# Os08g0558600 Os08g0558600 protein, Oryza sativa

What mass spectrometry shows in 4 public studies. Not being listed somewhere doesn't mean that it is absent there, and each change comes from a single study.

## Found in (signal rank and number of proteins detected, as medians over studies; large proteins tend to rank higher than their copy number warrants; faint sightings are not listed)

* seed [rank 1200 of 6000 (1 study)]
* seedling [rank 2600 of 4200 (1 study)]
* leaf [rank 4000 of 7500 (3 studies, 1800 to 4300)]

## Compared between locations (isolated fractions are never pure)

* Oryza sativa | seed vs leaf | 1.6× higher (n=3)